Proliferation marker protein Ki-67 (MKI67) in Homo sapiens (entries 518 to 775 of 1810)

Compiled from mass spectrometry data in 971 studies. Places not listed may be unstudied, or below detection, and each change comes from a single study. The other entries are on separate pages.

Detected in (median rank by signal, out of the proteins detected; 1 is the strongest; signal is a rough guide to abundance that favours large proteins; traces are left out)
jejunal enteroids — #4600 of 6700 (1 study)
blood outgrowth endothelial cells — #5300 of 8300 (1 study)
liver endothelial cells — #5800 of 8400 (1 study)
endothelial colony forming cells — #5800 of 8300 (1 study)

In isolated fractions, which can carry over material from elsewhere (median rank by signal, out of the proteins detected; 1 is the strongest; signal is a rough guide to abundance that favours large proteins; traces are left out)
Huh7 cells, nucleus — #4 of 4200 (1 study)
RPE1 cells, chromatin — #8 of 4600 (1 study)
fibroblasts, nucleus (Homo sapiens with Murine respirovirus) — #13 of 6600 (1 study)
fibroblasts, nucleus — #13 of 6600 (1 study)
HAP1 cells, nucleus — #10 of 2400 (1 study)
pancreatic cancer cell lines, culture medium — #37 of 4100 (1 study)
HEK293 cells, chromatin — #42 of 4500 (1 study)
breast cancer bone metastatic cells, Dact1 condensates — #21 of 1100 (1 study)
HCT116 cells, nucleoli — #25 of 970 (1 study)
colorectal cancer cell lines, culture medium — #55 of 4100 (1 study)
KBM-7 cells, chromatin — #54 of 3200 (1 study)
lung cancer cell lines, culture medium — #79 of 4100 (1 study)
16HBE14o- cells, microvesicles — #77 of 3800 (1 study)
HL-60 cells, nucleus — #56 of 1300 (1 study)
cancer-associated fibroblasts, culture medium — #130 of 4100 (1 study)
HEK293 cells, Sarkosyl-soluble fraction — #130 of 3300 (1 study)
Jurkat cells, nucleus — #100 of 1900 (1 study)
fibroblasts, organelles — #200 of 6700 (1 study)
KOPN-8 cells, cell surface — #120 of 2100 (1 study)
SUP-B15 cells, cell surface — #130 of 2300 (1 study)
RS4;11 cells, cell surface — #160 of 2600 (1 study)
SEM cells, cell surface — #160 of 2400 (1 study)
HEK293 cells, nucleoplasm — #200 of 3700 (2 studies, 140 to 260)
REH cells, nucleus — #130 of 1400 (1 study)
REH cells, cell surface — #170 of 2300 (1 study)
BEL-1 cells, cell surface — #170 of 2300 (1 study)
16HBE14o- cells, microvesicles (Homo sapiens with Mycobacteroides abscessus) — #250 of 4500 (1 study)
HEK293T cells, microsomes — #320 of 6400 (1 study)
RPE1 cells, DNA-protein cross-links — #200 of 2200 (1 study)
HCT116 cells, nucleus — #240 of 3100 (4 studies, 6 to 720)
fibroblasts, organelles (Homo sapiens with Murine respirovirus) — #390 of 6700 (1 study)
BEAS-2B cells, nucleus — #290 of 3600 (1 study)
BV-173 cells, cell surface — #250 of 2500 (1 study)
U2OS cells, nucleus — #310 of 3100 (1 study)
KU812 cells, RNA-binding proteome — #230 of 1400 (1 study)
PNT2 cells, membranes — #350 of 3000 (1 study)
pancreatic cancer cell lines, cell surface — #400 of 3600 (1 study)
EBV B lymphoblastoid cells, cell surface — #350 of 2700 (1 study)
SU-DHL-5 cells, chromatin — #390 of 3400 (1 study)
coronary artery endothelial cells, nucleus — #240 of 1200 (1 study)
SUIT-2 cells, culture medium — #300 of 1900 (1 study)
K562 cells, NP-40-soluble fraction — #520 of 5400 (1 study)
TOM-1 cells, cell surface — #340 of 2300 (1 study)
glioblastoma cells, mitochondria-associated membranes — #620 of 7500 (1 study)
MIA PaCa-2 cells, culture medium — #360 of 2500 (1 study)
U2OS cells, chromatin — #440 of 3600 (2 studies, 110 to 770)
LS1034 cells, culture medium — #560 of 5700 (1 study)
RPMI 8226 cells, cell surface — #420 of 2600 (2 studies, 280 to 560)
MM.1S cells, cell surface — #450 of 2900 (1 study)
MDA-MB-231 cells, nucleus — #570 of 4600 (1 study)
BLaER1 cells, chromatin — #600 of 4800 (1 study)
HEK293 cells, polysome fractions 11-20 — #420 of 2300 (1 study)
ARH-77 cells, cell surface — #450 of 2500 (1 study)
HEK293 cells, mitochondria — #720 of 5700 (2 studies, 510 to 930)
T47D cells, mitochondria — #450 of 2100 (1 study)
MDA-MB-231 cells, mitochondria — #450 of 2100 (1 study)
HNSCC cell lines, culture medium — #550 of 3000 (1 study)
RPE-1 cells, cell-derived extracellular matrix — #350 of 1200 (1 study)
L363 cells, cell surface — #560 of 3000 (1 study)
AMO-1 cells, cell surface — #580 of 3000 (2 studies, 290 to 870)
KM12L4a cells, culture medium — #560 of 2700 (1 study)
HEK293F cells, nucleus — #800 of 5100 (1 study)
A549 cells, late endosomes (Homo sapiens with Influenza A virus) — #1000 of 7200 (1 study)
colorectal cancer organoids, culture medium — #720 of 3700 (1 study)
K562 cells, lysosomes — #730 of 3700 (1 study)
U937 cells, culture medium — #560 of 2100 (1 study)
WI-26 fibroblasts, culture medium — #550 of 2000 (1 study)
HCT116 cells, membranes — #700 of 3100 (2 studies, 300 to 1100)
HEK293 cells, polysome fractions 9-10 — #680 of 2900 (1 study)
HCT116 cells, mitochondria — #680 of 2700 (1 study)
Huh7 cells, cytoplasm — #1000 of 5700 (1 study)
naive pluripotent stem cells, chromatin — #1000 of 5600 (1 study)
H1299 cells, nuclear inclusions — #900 of 3300 (1 study)
HBEC34-KT cells, culture medium — #1200 of 5000 (1 study)
NCCIT cells, membranes — #1000 of 3400 (1 study)
A549 cells, early endosomes (Homo sapiens with Influenza A virus) — #1700 of 7400 (1 study)

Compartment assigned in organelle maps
chromatin — U2OS cells, CFBE41o- cells, A549 cells
nucleus — NCI-H1568 cells, NCI-H1975 cells, NCI-H2009 cells, NCI-H727 cells, HEK293 cells, iNeurons

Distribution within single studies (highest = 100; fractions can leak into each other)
HCC1937 cells 100, HCC1954 cells 64, HCC1187 cells 62, HCC1569 cells 59, down to SK-BR-3 cells 42
CAL-51 cells 100, SUM149PT cells 96, HCC1143 cells 81, MCF7 cells 79, down to HCC1419 cells 37
HCC1937 cells 100, HCC1599 cells 61, MDA-MB-468 cells 56, MDA-MB-231 cells 45, down to SUM185PE cells 23
JSQ-3 cells 100, SQ20B cells 46, SCC61 cells 5
induced pluripotent stem cells 100, embryoid bodies 81, foreskin fibroblasts 35
embryonic stem cells 100, embryoid bodies 55, foreskin fibroblasts 46
embryonic stem cells 100, foreskin fibroblasts 46, embryoid bodies 42
KOPN-8 cells cell surface 100, REH cells cell surface 93, SEM cells cell surface 88, SUP-B15 cells cell surface 76, down to EBV B lymphoblastoid cells cell surface 24
OCI-AML2 cells 100, HEL92.1.7 cells 90, RS4;11 cells 89, PLB-985 cells 83, down to MM1 cells 6
SK-MEL-1 cells 100, RPMI-7951 cells 96, SK-MEL-3 cells 19, SH-4 cells 16, down to G-361 cells 11
HPB-ALL cells 100, MOLT-17 cells 99, SUP-B15 cells 90, COG-LL-319h cells 87, down to ALL-PO cells 23
KYSE-270 cells 100, SU.86.86 cells 78, COR-L24 cells 32, TT cells 19
PNT2 cells membranes 100, SK-BR-3 cells membranes 33, Caco-2 cells membranes 29
Jurkat cells 100, HEK293T cells 97, CAL-33 cells 81, SK-N-AS cells 32
HCT116 cells 100, RPE1 cells 81, U2OS cells 56, HEK293T cells 36
HLE cells 100, HuH-6 cells 98, PH5CH hepatocytes 88, HLF cells 83, down to HepG2 cells 11
MIA PaCa-2 cells 100, PANC-1 cells 50, HPAC cells 33, SW1990 cells 25, down to AsPC-1 cells 20
A549 cells 100, K562 cells 100, Jurkat cells 81, U2OS cells 77, down to LNCaP cells 4
PH5CM-LTb1 cells 100, PH5CH-LTm cells 90, HLE cells 81, Huh-6 cells 79, down to HepG2 cells 9
GIN8 cells 100, GIN31 cells 52, GIN28 cells 31, astrocytes 25
ES-2 cells 100, OVSAHO cells 80, CaOV3 cells 73, SK-OV-3 cells 60, down to KURAMOCHI cells 24
fractions of neural stem cells: nucleus 100, cytosol 16, whole 14
MDA-MB-231 cells 100, MCF10A cells 35, BT-549 cells 24
fractions of HEK293T cells: whole 100, microsomes 90, REEP5-positive ER membrane vesicles 55
fractions of MDA-MB-231 cells: small extracellular vesicles 100, large extracellular vesicles 46, blebbisomes 32, motile vesicles 31

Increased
primary B cells isolated from human peripheral blood and cultured; EBV infection (4 days) vs uninfected: 15-fold (n=3)
primary B cells isolated from human peripheral blood and cultured; EBV infection (7 days) vs uninfected: 14-fold (n=3)
primary B cells isolated from human peripheral blood and cultured; EBV infection (14 days) vs uninfected: 10-fold (n=3)
primary B cells isolated from human peripheral blood and cultured; EBV infection (28 days) vs uninfected: 8.9-fold (n=3)
primary human brain microvascular endothelial cells grown in culture; 50 µM morphine (24 h) vs untreated: 1.8-fold (n=3)
human C3A hepatocellular carcinoma cells; 3D culture vs 2D culture: 2.4-fold (n=3)
extracellular vesicles isolated from the interstitium of human colon tissue; colon tumour vs non-tumour mucosa: 6.3-fold (n=10)
colon tissue from colorectal cancer patients; colorectal cancer tumor vs adjacent normal tissue: 5.8-fold (n=45)
human CRL-1620 brain cancer cells; Plasmax vs DMEM culture medium: quantified only in Plasmax (n=3)
esophageal biopsies from humans; Barrett's esophagus vs normal esophagus: 1.5-fold (n=5)
human HCT116 colorectal cancer cells; BRG1 knockout after 8 months vs early time point: 1.3-fold (n=2)
crude chromatin fraction of human HEK293 cells; heat shock vs control: 3.6-fold (n=3)
crude chromatin fraction of human HEK293 cells; heat shock followed by recovery vs control: 3.1-fold (n=3)
human HEK293 cells; MRPS31 knockout vs wild type: 1.6-fold (n=4)
human HEK293T cells; chronic heat stress 39 °C for 1 day vs 37 °C, wild type: 1.7-fold (n=3)
human HFF-1 foreskin fibroblasts; HCMV infection (48 h) vs mock, in wild-type cells: 5.5-fold (n=4)
human HFF-1 foreskin fibroblasts; HCMV infection (72 h) vs mock, in wild-type cells: 59-fold (n=4)
human HFF-1 foreskin fibroblasts; HCMV infection (48 h) vs mock, in ZAP knockout cells: 4.5-fold (n=4)
human HFF-1 foreskin fibroblasts; HCMV infection (72 h) vs mock, in ZAP knockout cells: 67-fold (n=4)
human HT-1080 cells; NCGC-6782 (1 µM, 24 h) vs DMSO: 1.7-fold (n=4)
human HT-29 colorectal adenocarcinoma cells; 50 µM mitragynine (24 h) vs DMSO vehicle: 1.9-fold (n=5)
human hTERT-RPE-1 cells synchronised with palbociclib; 6 h (S phase) vs 0 h after release from palbociclib arrest: 2.1-fold (n=2)
human hTERT-RPE-1 cells synchronised with palbociclib; 10 h (G2) vs 0 h after release from palbociclib arrest: 4-fold (n=2)
human hTERT-RPE-1 cells synchronised with palbociclib; 15 h (M/early G1) vs 0 h after release from palbociclib arrest: 6.2-fold (n=2)
ileal biopsies from patients with Crohn's disease; ulcer edge vs paired non-involved tissue: 1.5-fold (n=8)
day-12 induced neurons derived from human H9 embryonic stem cells; FAM134A/B/C, TEX264 and CCPG1 quintuple knockout vs wild type: 1.4-fold (n=3)
day-12 induced neurons derived from human H9 embryonic stem cells; CCPG1 loss added to FAM134A/B/C and TEX264 quadruple knockout (quintuple vs quadruple knockout): 1.4-fold (n=3)
day-12 induced neurons derived from human H9 embryonic stem cells; Torin vs untreated, in quintuple ER-phagy receptor knockout: 1.4-fold (n=3)
human induced pluripotent stem cells 201B7 vs human dermal fibroblasts HDF1388 in culture; iPSC 201B7 vs parental dermal fibroblasts: 2-fold (n=3)
small extracellular vesicles from the supernatant of human iPSC-derived astrocytes; JC polyomavirus infection (day 14) vs mock infection: quantified only in JCPyV D14 (n=4)
small extracellular vesicles from the supernatant of human iPSC-derived astrocytes; JC polyomavirus infection (day 21) vs mock infection: quantified only in JCPyV D21 (n=4)
small extracellular vesicles from the supernatant of human iPSC-derived astrocytes; JC polyomavirus infection (day 28) vs mock infection: quantified only in JCPyV D28 (n=4)
human induced pluripotent stem cells differentiated into keratinocytes in culture; passage 0 vs day 17 of differentiation: 2.1-fold (n=5)
human Jurkat T cells; activation for 6 h vs unstimulated: 1.6-fold (n=3)
human Jurkat T cells; activation for 18 h vs unstimulated: 2-fold (n=3)
human K029A melanoma cells; pitavastatin plus GGPP vs pitavastatin alone, in BRAF-inhibitor resistant cells: 1.7-fold (n=3)
human KGN granulosa tumor cells; PUM2 siRNA vs non-targeting siRNA: 2-fold (n=3)
formalin-fixed paraffin-embedded liver tissue from patients with hepatocellular carcinoma; lymphocyte-rich hepatocellular carcinoma vs adjacent normal tissue: 3.4-fold (n=13)
early-stage non-small cell lung cancer tumours; squamous cell carcinoma vs adenocarcinoma: 1.4-fold (n=32)
early-stage non-small cell lung cancer tumours; large cell carcinoma vs adenocarcinoma: 1.5-fold (n=22)
early-stage non-small cell lung cancer tumours; large cell neuroendocrine carcinoma vs adenocarcinoma: 2.3-fold (n=10)
laser-microdissected cells from FFPE lymph node tissue of a patient with composite lymphoma; classical Hodgkin lymphoma cells vs germinal centre B cells: 2.3-fold (n=4, technical repeats)
human MDA-MB-231 breast cancer cells; Melbourne Medium vs conventional DMEM, both in 2D culture: 2.4-fold (n=4)
human MDA-MB-231 breast cancer cells vs human MCF-10A breast epithelial cells; MDA-MB-231 triple-negative breast cancer cells vs non-tumorigenic MCF-10A cells: 2.7-fold (n=9)
human MEL202 uveal melanoma cells with SF3B1 R625G mutation; talazoparib (50 nM, 48 h) vs DMSO: 1.4-fold (n=3)
human MM.1S multiple myeloma cells; E14 (1 µM, 18 h) vs DMSO: 1.9-fold (n=4)
mitochondria isolated from COX4I1-knockout human MOLM-13 leukemia cells; wild-type COX4I1 cDNA vs empty vector: 2-fold (n=3)
human PSN1 pancreatic cancer cells; JNJ-64619178 plus indisulam (96 h) vs DMSO: 2.2-fold (n=8)
human induced pluripotent stem cell-derived retinal pigment epithelium monolayers; 48 h after enzymatic dissociation vs undissociated monolayer: 3.3-fold (n=3)
human RPE1 cells arrested in G1 with palbociclib; palbociclib alone (enlarged) vs palbociclib plus Torin1 for 6 days: 12-fold (n=3)
human RPE1 cells arrested in G1 with palbociclib; enlarged cells vs contact-inhibited cells, both in palbociclib for 6 days: 10-fold (n=3)
human RWPE-1 benign prostate epithelial cells; KSFM vs MEM culture medium in RWPE-1 cells: 1.5-fold (n=3)
human SKOV3-IP1 ovarian cancer cells; 500 nM decitabine vs untreated: 1.7-fold (n=3)
human SW620 colorectal cancer cells; oxaliplatin vs untreated, both with OGT knockdown: 1.9-fold (n=3)
human SW620 colorectal adenocarcinoma cells expressing HLA-A*03:01; chemotherapy vs DMSO: 1.6-fold (n=3)
human thymus tissue; type B3 thymoma vs type A thymoma: quantified only in thymoma B3 (n=5)
human U251 glioblastoma cells; 10 µM ALGERNON (72 h) vs untreated: 1.7-fold (n=3)
human U-2 OS osteosarcoma cells; CPSF6 knockdown vs non-silencing control, both at 32 °C: 1.5-fold (n=4)
human U-2 OS osteosarcoma cells; 32 °C vs 37 °C in CPSF6 knockdown cells: 2.3-fold (n=4)
urine of adult people; CKD stage 5 vs healthy controls: 18-fold (n=6)

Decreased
human 1BR3-hTERT immortalized fibroblasts; 6 Gy irradiation (48 h) vs untreated, in PBRM1 knockout cells: 2.5-fold (n=2)
human 22Rv1 prostate cancer cells; PeS-9 (4 µM, 48 h) vs DMSO vehicle: 2.3-fold (n=3)
human 22Rv1 prostate cancer cells vs human RWPE-1 benign prostate epithelial cells; 22Rv1 prostate cancer cells vs benign RWPE-1 cells, both in MEM: 2-fold (n=3)
human A375 melanoma cells; A922500 (DGAT1 inhibitor, 72 h) vs untreated: 1.7-fold (n=3)
human A375 melanoma cells; gemcitabine plus JNK-IN-8 vs gemcitabine alone: 1.6-fold (n=3)
human A375 melanoma cells; vemurafenib (24 h) vs untreated: 3.4-fold (n=3)
human A375 melanoma cells; riboflavin-deficient vs 1 µM riboflavin medium, 144 h: 2.9-fold (n=5)
human A549 lung carcinoma cells (lysate); actinomycin D + nutlin-3a vs untreated: 20-fold (n=3)
human A549 cells; PR8 wild-type influenza A virus infection vs mock: 2.2-fold (n=6)
human A549 cells; PR8 virus with NS1 F103/M106 infection vs mock: 2.1-fold (n=6)
human A549 lung adenocarcinoma cells pre-treated with interferon alpha; RTCB knockout vs non-targeting control, both pre-treated with interferon alpha: 2.2-fold (n=4)
human A549 lung adenocarcinoma cells; bleomycin (60 ug/mL, 72 h) vs DMSO control: 7.6-fold (n=5)
human A549 lung adenocarcinoma cells; dexamethasone (1 µM, 48 h) vs untreated: 2.1-fold (n=4)
human A549 cells; influenza A virus infection (18 h) vs mock: 1.6-fold (n=3)
human A549 lung carcinoma cells; cisplatin vs dimethylformamide vehicle: 2.7-fold (n=5)
human A549 lung carcinoma cells; 4 Gy ionizing radiation vs unirradiated, both control siRNA: 8.7-fold (n=3)
human A549-ACE2 cells; tubercidin vs DMSO, SARS-CoV infected: 1.8-fold (n=4)
human A549-ACE2 cells; tubercidin vs DMSO, SARS-CoV-2 infected: 1.9-fold (n=4)
human A549-ACE2 cells; SARS-CoV-2 infection (24 h) vs uninfected: 1.4-fold (n=2)
differentiated polarized monolayers of human ARPE-19 cells; LPS (24 h) vs untreated: 2.3-fold (n=3)
human BEAS-2B bronchial epithelial cells; 5 µM sodium arsenite (24 h) vs untreated: 3.2-fold (n=9)
brain organoids derived from human induced pluripotent stem cells; prototypic OROV BeAn infection vs mock: 1.7-fold (n=3)
surgically resected breast tissue from patients with triple-negative breast cancer; triple-negative breast tumor vs matched adjacent non-tumor tissue: 3.9-fold (n=9)
human BxPC-3 pancreatic carcinoma cells; myr-BRC4 (5 µM, 24 h) vs untreated: 1.9-fold (n=3)
human BxPC-3 pancreatic ductal adenocarcinoma cells; RS-35d (20 µM, 24 h) vs DMSO vehicle: 2.1-fold (n=3)
human Caco-2 cells; TNFa-mix vs untreated: 1.6-fold (n=6)
human CD4+ T cells infected in vitro with wild-type HIV-1; tazemetostat vs DMSO, wild-type HIV-1 infection: 1.6-fold (n=6)
human cerebral organoids derived from stem cells; day 43 vs day 0 of differentiation: 1.5-fold (n=4)
human cerebral organoids derived from stem cells; day 70 vs day 0 of differentiation: 2.5-fold (n=4)
human cerebral organoids derived from stem cells; day 120 vs day 0 of differentiation: 2.9-fold (n=4)
human CHLA-25 Ewing sarcoma cells with doxycycline-inducible EWSR1-ERG shRNA; doxycycline-induced EWSR1-ERG knockdown vs untreated: 1.7-fold (n=3)
primary human intrahepatic cholangiocytes grown in culture; 1 µM Compound X (18 h) vs DMSO vehicle: 1.6-fold (n=3)
primary human intrahepatic cholangiocytes grown in culture; 3 µM Compound X (18 h) vs DMSO vehicle: 1.8-fold (n=3)
differentiated epithelial cells of human colon organoids grown in vitro vs stem cells of human colon organoids grown in vitro; differentiated cells vs stem cells: 2.2-fold (n=3)
cortical neurons differentiated from human induced pluripotent stem cells vs neural progenitor cells differentiated from human induced pluripotent stem cells; neurons vs neural progenitor cells: quantified only in NPC (n=6)
10-week cortical organoids differentiated from human induced pluripotent stem cells vs human induced pluripotent stem cells (UCLiOO017-A-1 line); cortical organoids (IDMA medium) vs undifferentiated iPSCs: quantified only in iPSC (n=3)
10-week cortical organoids differentiated from human induced pluripotent stem cells vs human induced pluripotent stem cells (UCLiOO017-A-1 line); cortical organoids (BrainPhys medium) vs undifferentiated iPSCs: 170-fold (n=3)
CT5-3hTERT cancer-associated fibroblast spheroids; everolimus vs DMSO: 2.4-fold (n=3)
CT5-3hTERT cancer-associated fibroblast spheroids; omipalisib vs DMSO: 2.4-fold (n=3)
cultured human cells; FBL knockdown vs scrambled control, 96 h: 1.9-fold (n=3)
human neural stem cells differentiated in culture for 14 days vs human neural stem cells in culture; 14 days of differentiation (PBS) vs undifferentiated: 2.1-fold (n=3)
human DU145 prostate cancer cells; menadione vs untreated: 1.8-fold (n=4)
embryoid bodies differentiated from human H9 embryonic stem cells vs human H9 embryonic stem cells; embryoid body differentiation vs undifferentiated stem cells: 1.8-fold (n=3)
embryoid bodies differentiated from human HS980 embryonic stem cells vs human HS980 embryonic stem cells; embryoid body differentiation vs undifferentiated stem cells: 2.3-fold (n=3)
human H9 embryonic stem cells grown on Matrigel after passage on mouse feeder fibroblasts; DAP5 shRNA knockdown vs non-targeting shRNA: 1.6-fold (n=4)
human EW-1 Ewing sarcoma cells with doxycycline-inducible EWSR1-FLI1 shRNA; doxycycline-induced EWSR1-FLI1 knockdown vs untreated: 1.7-fold (n=3)
human gingival fibroblasts cultured in vitro; HSV-1 infection 36 h vs 0 h: 1.7-fold (n=3)
human gingival fibroblasts cultured in vitro; HSV-1 infection 72 h vs 0 h: 1.5-fold (n=3)
patient-derived GNS166 glioma stem cells; 5 µM DDI199 (48 h) vs untreated: 3.1-fold (n=3)
patient-derived GNS166 glioma stem cells cultured as adherent neural stem cell cultures; 5 µM FRB44 vs untreated: 2.4-fold (n=4)
patient-derived GNS166 glioma stem cells cultured as adherent neural stem cell cultures; 5 µM FRB56 vs untreated: 2.6-fold (n=4)
culture medium of human HaCaT keratinocytes; V8 protease (24 h) vs vehicle control: 3.9-fold (n=5)
human HAP1 cells; USP18 knockout vs wild type, both treated with IFN: quantified only in WT + IFN (n=3)
human HAP1 cells; IFNα2a vs untreated, in USP18 knockout: quantified only in KO (n=3)
human HCC827 lung adenocarcinoma cells; gefitinib-resistant HCC827/GR vs parental HCC827: 4.9-fold (n=3)
human HCT116 colorectal cancer cells; miR-195-5p mimic vs negative control mimic: 1.6-fold (n=3)
human HCT116 colorectal cancer cells; miR-497-5p mimic vs negative control mimic: 1.7-fold (n=3)
human HCT116 colorectal cancer cells; CSC-enriched spheroids in serum-free 3D culture vs adherent parental cells in serum-containing medium: 1.8-fold (n=3)
human HEK293 cells; formalin fixation vs fresh-frozen, 120 min heat incubation: 1.5-fold (n=4)
human Flp-In T-REx HEK293 cells inducibly expressing V5-FLAG-tagged GCase or empty vector; E326K GCase overexpression vs empty vector: 1.5-fold (n=2)
human Flp-In T-REx HEK293 cells inducibly expressing V5-FLAG-tagged GCase or empty vector; L444P GCase overexpression vs empty vector: 1.4-fold (n=2)
human HEK293 cells; BI03058451 (1 µM, 24 h) vs DMSO: 1.3-fold (n=3)
human HEK293 cells; cycloheximide (100 µg/ml, 24 h) vs DMSO: 1.4-fold (n=3)
human HEK293 cells; CC-885 (1 µM, 24 h) vs DMSO: 1.3-fold (n=3)
human Hs578T breast cancer cells; CD44 siRNA knockdown vs control: 2.3-fold (n=3)
human HT-1080 fibrosarcoma cells; miR-940 overexpression vs control pre-miR transfection: 4.3-fold (n=4)
human HT-1080 fibrosarcoma cells; RSL3 vs vehicle (DMSO): 1.4-fold (n=3)
human HT29 colorectal cancer cells; PHD2 and GSTP1 double knockout vs control: 2.8-fold (n=3)
human hTERT RPE-1 retinal pigment epithelial cells; ionizing radiation-induced senescence vs proliferating cells: 21-fold (n=4)
human Huh7 hepatoma cells; 10 mM FAC with copper vs untreated: 1.6-fold (n=4)
human Huh7.5 hepatoma cells transduced with lentivirus; Zika virus infection vs mock, in empty-vector control cells: 14-fold (n=4)
human Huh7.5 hepatoma cells transduced with lentivirus; dengue virus 2 infection vs mock, in empty-vector control cells: 11-fold (n=5)
NP-40-insoluble fraction of human IMR90 lung fibroblasts; replicative senescent vs proliferative: 2.8-fold (n=4)
NP-40-insoluble fraction of human IMR90 lung fibroblasts; replicative senescent vs proliferative, both ATP-supplemented: 2.8-fold (n=4)
NP-40-soluble fraction of human IMR90 lung fibroblasts; replicative senescent vs proliferative, both ATP-supplemented: 2.1-fold (n=4)
total lysate of human IMR90 lung fibroblasts; replicative senescent vs proliferative: 2.2-fold (n=4)
proliferative early-passage human IMR90 lung fibroblasts; Inflachromene (5 days) vs untreated: quantified only in untreated (n=3)
proliferative early-passage human IMR90 lung fibroblasts; serum starvation (0.01% FBS, 1 day) vs complete medium: 8.2-fold (n=3)
proliferative early-passage human IMR90 lung fibroblasts; hydrogen peroxide (2 h, lysed 24 h later) vs untreated: 2.1-fold (n=3)
human IMR90 lung fibroblasts; replicative senescence vs proliferative cells: 2.4-fold (n=4)
human IMR90 lung fibroblasts; replicative senescence vs proliferative, both treated with 8 uM Bortezomib for 4 h: 1.7-fold (n=4)
induced hepatocytes differentiated from human iPSCs in culture vs human induced pluripotent stem cells; induced hepatocytes vs iPSCs, both control: 6.8-fold (n=5)
human hiPSC-derived Ngn2-induced neurons vs human hiPSCs; Ngn2-induced neurons (18 days) vs hiPSCs: 15-fold (n=2)
H9 human embryonic stem cells differentiating into induced neurons by NGN2 induction; day 1 vs day 0 of neuronal differentiation: 1.5-fold (n=2)
H9 human embryonic stem cells differentiating into induced neurons by NGN2 induction; day 2 vs day 0 of neuronal differentiation: 1.8-fold (n=2)
H9 human embryonic stem cells differentiating into induced neurons by NGN2 induction; day 4 vs day 0 of neuronal differentiation: 3.4-fold (n=2)
H9 human embryonic stem cells differentiating into induced neurons by NGN2 induction; day 6 vs day 0 of neuronal differentiation: 4.4-fold (n=2); this study has 3 more such comparisons
human iPSC-derived cells carrying doxycycline-inducible NGN2, cultured feeder-free; day 14 of neuronal induction vs undifferentiated iPSCs: 13-fold (n=3)
human enteroid-derived intestinal epithelial cell monolayers vs human 3D intestinal enteroids; 2D monolayer vs 3D enteroid, both in organoid growth medium: 320-fold (n=3)
human iPSC-derived cardiomyocytes; day 60 vs day 5 of maturation, wild type: 9.7-fold (n=3)
human iPSC-derived cardiomyocytes; day 60 vs day 5 of maturation, cTnC D65A mutant: 30-fold (n=3)